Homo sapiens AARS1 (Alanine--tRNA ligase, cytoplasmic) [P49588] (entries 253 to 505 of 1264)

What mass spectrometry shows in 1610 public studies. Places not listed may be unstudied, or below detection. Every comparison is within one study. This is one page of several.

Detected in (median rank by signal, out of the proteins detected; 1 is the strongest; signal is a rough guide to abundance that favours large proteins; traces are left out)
* MKN cells | rank 200 of 2200 (1 study)
* colorectal cancer organoids | rank 290 of 4600 (4 studies, 200 to 840)
* CA1 region of hippocampus | rank 310 of 5300 (1 study)
* pluripotent stem cell-derived neurons | rank 270 of 4100 (1 study)
* Kasumi-1 cells | rank 290 of 4500 (3 studies, 88 to 300)
* kidney tubulointerstitium | rank 360 of 6800 (1 study)
* exocrine pancreas | rank 330 of 5800 (2 studies, 280 to 380)
* SGBS preadipocytes | rank 220 of 2600 (1 study)
* pancreatic cancer cell lines | rank 260 of 3500 (1 study)
* induced neurons | rank 340 of 5900 (5 studies, 60 to 420)
* MRC-5 cells | rank 260 of 3500 (3 studies, 190 to 320)
* bone marrow mesenchymal stem cells | rank 280 of 4000 (3 studies, 200 to 900)
* ABC-1 cells | rank 250 of 3300 (1 study)
* KM12C cells | rank 360 of 6800 (1 study)
* SKOV3-IP1 cells | rank 350 of 6300 (1 study)
* iPSC-derived midbrain progenitor cells | rank 360 of 6700 (1 study)
* OV81.2 cells | rank 370 of 7200 (1 study)
* dorsolateral prefrontal cortex | rank 240 of 2800 (1 study)
* iPSC-derived cortical neurons | rank 330 of 5500 (2 studies, 59 to 600)
* NUGC cells | rank 210 of 2200 (1 study)
* cerebral organoids | rank 330 of 5400 (9 studies, middle half 220 to 780)
* 22Rv1 cells | rank 320 of 5100 (9 studies, middle half 210 to 490)
* ECRF24 cells | rank 260 of 3300 (1 study)
* bone marrow stromal stem cells | rank 280 of 3700 (1 study)
* SW48 cells | rank 260 of 3400 (1 study)
* THP-1 cells (Homo sapiens with Semliki Forest virus) | rank 320 of 4900 (1 study)
* SK-N-BE(2) cells (Homo sapiens with Human alphaherpesvirus 3) | rank 340 of 5600 (1 study)
* pancreas | rank 270 of 3600 (6 studies, 190 to 1200)
* KCNR cells | rank 430 of 8700 (1 study)
* DU145 cells | rank 360 of 6200 (2 studies, 330 to 390)
* MUTZ-3 cells | rank 300 of 4200 (1 study)
* PLB-985 cells | rank 350 of 5900 (1 study)
* SK-MEL-147 cells | rank 410 of 8000 (1 study)
* hematopoietic stem cells | rank 270 of 3500 (1 study)
* exocrine pancreas parenchyma | rank 230 of 2500 (1 study)
* gastric cancer cell lines | rank 400 of 7500 (1 study)
* HEL cells | rank 340 of 5500 (1 study)
* foreskin fibroblasts | rank 260 of 3000 (3 studies, 130 to 730)
* GAMG cells | rank 390 of 7000 (2 studies, 210 to 570)
* MM.1S cells | rank 350 of 5600 (8 studies, middle half 210 to 480)
* pleura | rank 350 of 5500 (1 study)
* HT-1080 cells | rank 330 of 5000 (5 studies, 73 to 910)
* patient-derived tumoroids | rank 380 of 6600 (1 study)
* liver microtissues | rank 170 of 1300 (1 study)
* MOLT-16 cells | rank 270 of 3400 (1 study)
* internal thoracic artery endothelial cells | rank 260 of 3000 (1 study)
* THP-1 cells | rank 320 of 4400 (20 studies, middle half 180 to 360)
* skin-derived mast cells | rank 300 of 4100 (1 study)
* VL-17A cells | rank 380 of 6100 (1 study)
* iPSC-derived cardiac cells | rank 400 of 6800 (1 study)
* pancreatic stroma | rank 220 of 2000 (1 study)
* HCA2 fibroblasts | rank 210 of 2000 (1 study)
* skin fibroblasts | rank 300 of 3900 (10 studies, middle half 190 to 660)
* dermal lymphatic endothelial cells | rank 330 of 4600 (1 study)
* SK-N-SH cells (Homo sapiens with Severe acute respiratory syndrome coronavirus 2) | rank 330 of 4600 (1 study)
* SK-N-BE(2) cells | rank 390 of 6600 (2 studies, 360 to 420)
* JSQ-3 cells | rank 280 of 3300 (1 study)
* podocytes | rank 250 of 2700 (2 studies, 190 to 310)
* A431/CCKBR cells | rank 290 of 3500 (1 study)
* A1847 cells | rank 320 of 4400 (1 study)
* Mast97 cells | rank 460 of 8700 (1 study)
* CD34+ hematopoietic stem/progenitor cells | rank 410 of 7000 (1 study)
* SUIT-2 cells | rank 240 of 2300 (2 studies, 150 to 320)
* MDA-MB-231-LM2 cells | rank 370 of 5600 (1 study)
* LN-229 cells | rank 220 of 2000 (2 studies, 150 to 300)
* medulloblastoma | rank 440 of 7700 (2 studies, 310 to 570)
* HEK293T cells | rank 350 of 4900 (49 studies, middle half 250 to 480)
* MFM223 and MDA-MB-231 cells | rank 420 of 6900 (1 study)
* H1299 cells | rank 430 of 7300 (3 studies, 340 to 710)
* WM-266-4 cells | rank 250 of 2500 (1 study)
* OKF6/TERT1 cells | rank 320 of 4100 (1 study)
* AC16 cells | rank 400 of 6500 (2 studies, 370 to 440)
* paraganglioma | rank 300 of 3500 (1 study)
* MelJuSo cells | rank 360 of 5000 (2 studies, 210 to 500)
* Jurkat cells | rank 360 of 5000 (20 studies, middle half 210 to 530)
* lymphoma cell lines | rank 480 of 9100 (1 study)
* decidua | rank 220 of 1900 (1 study)
* retina | rank 320 of 4100 (2 studies, 140 to 500)
* THP-1 cells (Homo sapiens with Mycobacterium marinum) | rank 280 of 3100 (1 study)
* SW1463 cells | rank 480 of 8600 (1 study)
* cerebellum | rank 310 of 3700 (5 studies, 140 to 760)
* Flp-In 293 cells | rank 450 of 7700 (1 study)
* BJ fibroblasts | rank 260 of 2500 (1 study)
* HK-2 cells (Homo sapiens with Severe acute respiratory syndrome coronavirus 2) | rank 340 of 4300 (1 study)
* HPAF-II cells | rank 270 of 2700 (3 studies, 230 to 290)
* dermal microvascular endothelial cells | rank 420 of 6700 (2 studies, 160 to 680)
* MAST109 cells | rank 480 of 8700 (1 study)
* A375R cells | rank 390 of 5600 (1 study)
* metastatic tumor | rank 240 of 2100 (1 study)
* pericytes | rank 420 of 6500 (1 study)
* PC-3 cells | rank 400 of 5800 (10 studies, middle half 170 to 490)
* BeWo b30 cells | rank 330 of 4000 (1 study)
* olfactory neuroepithelial cells | rank 280 of 2900 (1 study)
* SiHa cells | rank 200 of 1400 (1 study)
* pericytes (Homo sapiens with Severe acute respiratory syndrome coronavirus 2) | rank 430 of 6500 (1 study)
* HAP1 cells | rank 450 of 7100 (11 studies, middle half 190 to 550)
* MOLM-13 cells | rank 370 of 4800 (4 studies, 170 to 860)
* PL45 cells | rank 270 of 2500 (1 study)
* patient-derived glioblastoma cells | rank 340 of 4100 (1 study)
* pericytes (Homo sapiens with Human immunodeficiency virus 1 with Severe acute respiratory syndrome coronavirus 2) | rank 430 of 6500 (1 study)
* ME-1 cells | rank 410 of 5800 (1 study)
* U251 cells | rank 400 of 5400 (3 studies, 170 to 470)
* hippocampus | rank 350 of 4100 (4 studies, 250 to 460)
* EA.hy926 cells | rank 480 of 7900 (2 studies, 350 to 610)
* cartilage chondrocytes | rank 300 of 3100 (1 study)
* cytotrophoblast progenitor cells | rank 290 of 2900 (1 study)
* pancreatic stellate cells | rank 280 of 2600 (2 studies, 62 to 500)
* Ramos cells | rank 370 of 4500 (5 studies, 180 to 500)
* dental pulp stem cells | rank 360 of 4400 (1 study)
* pancreatic islets | rank 370 of 4700 (3 studies, 170 to 510)
* melanoma | rank 470 of 7300 (3 studies, 200 to 1300)
* MO3.13 cells | rank 240 of 1800 (4 studies, 180 to 290)
* T24 cells | rank 420 of 5700 (3 studies, 110 to 900)
* SW480 cells | rank 450 of 6500 (9 studies, middle half 310 to 1000)
* P12-ICHIKAWA cells | rank 320 of 3300 (1 study)
* liver sinusoidal endothelial cells | rank 460 of 6800 (1 study)
* hTERT RPE-1 cells | rank 470 of 7100 (3 studies, 170 to 740)
* PEER cells | rank 320 of 3400 (1 study)
* frontal lobe | rank 310 of 3000 (1 study)
* low-density neutrophils | rank 320 of 3200 (1 study)
* Huh1 cells | rank 430 of 5900 (2 studies, 170 to 700)
* HEK293 Flp-In cells | rank 520 of 8400 (1 study)
* 3D bone model | rank 330 of 3300 (1 study)
* LN-18 cells | rank 270 of 2300 (1 study)
* H226 cells | rank 320 of 3100 (1 study)
* glioblastoma | rank 330 of 3200 (7 studies, 87 to 570)
* SK-MEL-28 cells | rank 480 of 7000 (2 studies, 250 to 710)
* MV4-11 cells | rank 460 of 6300 (6 studies, 120 to 790)
* TIG-3 cells | rank 470 of 6700 (1 study)
* LOUCY cells | rank 350 of 3600 (1 study)
* SK-MEL-2 cells | rank 470 of 6600 (1 study)
* SCC61 cells | rank 340 of 3300 (1 study)
* NT2 cells | rank 460 of 6100 (2 studies, 280 to 630)
* SK-OV-3 cells | rank 390 of 4400 (4 studies, 62 to 800)
* white matter | rank 260 of 2000 (6 studies, 97 to 650)
* Hs 766T cells | rank 290 of 2400 (2 studies, 210 to 370)
* DKFZ-BT66 cells | rank 450 of 5700 (1 study)
* MNT-1 cells | rank 450 of 5800 (2 studies, 140 to 760)
* A431 cells | rank 460 of 6200 (4 studies, 210 to 1200)
* olfactory bulb | rank 330 of 3000 (2 studies, 210 to 440)
* LS174T cells | rank 410 of 4700 (2 studies, 260 to 560)
* BLM cells | rank 520 of 7700 (1 study)
* EBC-1 cells | rank 420 of 5000 (2 studies, 280 to 570)
* Expi293F cells | rank 350 of 3400 (1 study)
* Huh-7 Lunet cells | rank 310 of 2700 (1 study)
* SK-HEP-1 cells | rank 360 of 3600 (1 study)
* nasal mucosa | rank 380 of 4000 (1 study)
* bone marrow mesenchymal progenitor cells | rank 360 of 3500 (1 study)
* proximal tubular epithelial cells | rank 490 of 6400 (1 study)
* PC-3 and PC-3M cells | rank 320 of 2600 (1 study)
* skeletal muscle myotubes | rank 360 of 3400 (2 studies, 140 to 580)
* iPSC-derived cardioids | rank 420 of 4600 (1 study)
* bone marrow mesenchymal stromal cells | rank 430 of 4800 (2 studies, 130 to 740)
* HCC827 cells | rank 420 of 4500 (2 studies, 69 to 770)
* HPDE cells | rank 310 of 2500 (1 study)
* 451Lu cells | rank 400 of 4000 (1 study)
* pancreatic cancer cells | rank 500 of 6300 (3 studies, 340 to 510)
* NBL-S cells | rank 390 of 3900 (1 study)
* induced regulatory T cells | rank 370 of 3500 (1 study)
* brain | rank 390 of 3800 (5 studies, 150 to 670)
* HEK293T cells (Homo sapiens with Severe acute respiratory syndrome coronavirus 2) | rank 460 of 5200 (1 study)
* oral squamous cell carcinoma tissue | rank 260 of 1700 (1 study)
* CFPAC-1 cells | rank 300 of 2200 (2 studies, 230 to 360)
* Panc-1 cells | rank 480 of 5600 (8 studies, middle half 260 to 680)
* brainstem | rank 400 of 4000 (1 study)
* ARPE-19 cells | rank 520 of 6600 (2 studies, 410 to 620)
* HBEC3-KT cells | rank 430 of 4600 (1 study)
* HepG2 cells | rank 490 of 5800 (21 studies, middle half 210 to 650)
* C3A cells | rank 380 of 3400 (1 study)
* HSMM-C3 cells | rank 410 of 4100 (1 study)
* fibroblasts | rank 480 of 5700 (6 studies, 150 to 1200)
* iPSC-derived dopaminergic neurons | rank 600 of 8800 (1 study)
* BT12 cells | rank 310 of 2400 (1 study)
* myoblasts | rank 330 of 2700 (2 studies, 280 to 390)
* skeletal muscle organoids | rank 200 of 920 (1 study)
* CCRF-CEM cells | rank 390 of 3600 (1 study)
* medulloblastoma tumor | rank 590 of 8300 (1 study)
* myoblasts (Homo sapiens with Zika virus) | rank 370 of 3300 (1 study)
* glioblastoma tumor | rank 360 of 3100 (1 study)
* HEK293 cells | rank 480 of 5400 (53 studies, middle half 340 to 740)
* colon cancer cells | rank 510 of 6100 (1 study)
* neuroblastoma cells | rank 260 of 1600 (3 studies, 200 to 430)
* SEM cells | rank 590 of 8100 (1 study)
* hepatocyte-like cells | rank 380 of 3300 (1 study)
* neural stem cell spheroids | rank 340 of 2600 (1 study)
* OVCAR-8 cells | rank 510 of 6000 (3 studies, 340 to 670)
* RPTEC/TERT1 cells | rank 380 of 3300 (2 studies, 370 to 400)
* lung tumor | rank 460 of 4700 (5 studies, 170 to 1300)
* U-87 MG cells | rank 480 of 5200 (4 studies, 79 to 1300)
* Caki-1 cells | rank 320 of 2200 (3 studies, 90 to 340)
* SH-SY5Y cells | rank 570 of 7100 (16 studies, middle half 320 to 820)
* brown adipocytes | rank 370 of 3100 (1 study)
* HPNE cells | rank 480 of 4900 (1 study)
* LPS141 cells | rank 550 of 6600 (1 study)
* LX-2 cells | rank 580 of 7300 (2 studies, 550 to 610)
* tumor pericytes | rank 510 of 5600 (1 study)
* blood platelets | rank 350 of 2600 (4 studies, 110 to 760)
* BE(2)-C cells | rank 510 of 5400 (2 studies, 380 to 630)
* activated CD4+ T cells | rank 400 of 3400 (1 study)
* KGN cells | rank 440 of 4100 (3 studies, 300 to 730)
* acute myeloid leukemia cells | rank 450 of 4300 (1 study)
* HFE cells | rank 280 of 1700 (1 study)
* gingival fibroblasts (Homo sapiens with Human alphaherpesvirus 1) | rank 500 of 5200 (1 study)
* D283 Med cells | rank 680 of 9600 (1 study)
* H1688 cells | rank 330 of 2200 (1 study)
* ovarian tumor | rank 600 of 7300 (3 studies, 410 to 780)
* RPE1 cells | rank 390 of 3000 (5 studies, 300 to 460)
* RD cells | rank 630 of 7700 (2 studies, 360 to 890)
* hESC-derived organoids | rank 600 of 7200 (1 study)
* RD cells (Homo sapiens with Enterovirus A71) | rank 370 of 2600 (1 study)
* pancreatic tumor | rank 520 of 5100 (4 studies, 300 to 620)
* VM-Cub-1 cells | rank 360 of 2400 (1 study)
* temporal cortex | rank 510 of 4800 (2 studies, 420 to 590)
* glioma stem cells | rank 610 of 7000 (3 studies, 520 to 900)
* RCC4 cells | rank 590 of 6300 (1 study)
* kidney tubules | rank 520 of 5000 (1 study)
* iPSC-derived cardiomyocyte differentiation culture | rank 490 of 4400 (1 study)
* pancreatic β-like cell spheroids | rank 360 of 2400 (1 study)
* neuroepithelial stem cells | rank 430 of 3200 (1 study)
* MDA-MB-231 cells | rank 480 of 4200 (39 studies, middle half 260 to 750)
* NLF cells | rank 450 of 3600 (1 study)
* cholangiocytes | rank 650 of 7500 (1 study)
* QBI-293 cells | rank 630 of 7000 (1 study)
* bronchial epithelial cells (Homo sapiens with Severe acute respiratory syndrome-related coronavirus) | rank 560 of 5400 (1 study)
* testis | rank 480 of 3900 (2 studies, 240 to 720)
* bronchial epithelial cells (Homo sapiens with Severe acute respiratory syndrome coronavirus 2) | rank 560 of 5400 (1 study)
* nasal epithelium ALI culture | rank 510 of 4300 (1 study)
* Burkitt lymphoma tumor | rank 540 of 4900 (1 study)
* CD4+CCR6+ T cells | rank 550 of 5000 (1 study)
* WPMY-1 cells | rank 430 of 3100 (1 study)
* adipocytes | rank 480 of 3700 (2 studies, 100 to 850)
* KYSE-270 cells | rank 710 of 8300 (1 study)
* K029A cells | rank 640 of 6600 (1 study)
* maternal-fetal contact region | rank 270 of 1200 (1 study)
* SK-N-BE(2)-C cells | rank 540 of 4700 (1 study)
* keratinocytes | rank 510 of 4100 (6 studies, 230 to 690)
* honeycomb cyst airway | rank 470 of 3500 (1 study)
* astrocytes (Homo sapiens with Severe acute respiratory syndrome coronavirus 2) | rank 600 of 5600 (1 study)
* iPSC-derived podocytes | rank 470 of 3400 (1 study)
* nasal epithelium ALI culture (Homo sapiens with Severe acute respiratory syndrome coronavirus 2) | rank 520 of 4300 (1 study)
* iPSC-derived astrocytes | rank 660 of 6800 (4 studies, 430 to 1500)
* ALL-SIL cells | rank 460 of 3300 (1 study)
* OE33 cells | rank 540 of 4600 (2 studies, 500 to 590)
* A549-ACE2 cells (Homo sapiens with Severe acute respiratory syndrome-related coronavirus) | rank 610 of 5700 (1 study)
* brain microvascular endothelial cells | rank 590 of 5300 (3 studies, 430 to 1500)
* OVSAHO cells | rank 570 of 5000 (1 study)
* stem cell-derived islets | rank 560 of 4700 (1 study)
* dermal fibroblasts | rank 590 of 5300 (10 studies, middle half 540 to 940)
* ovarian carcinoma | rank 540 of 4400 (1 study)
* hepatic progenitor cells | rank 470 of 3400 (1 study)
* chorionic villi | rank 320 of 1500 (1 study)
* aortic endothelial cells | rank 640 of 6100 (2 studies, 380 to 900)
* CD8+ CAR-T cells | rank 650 of 6400 (1 study)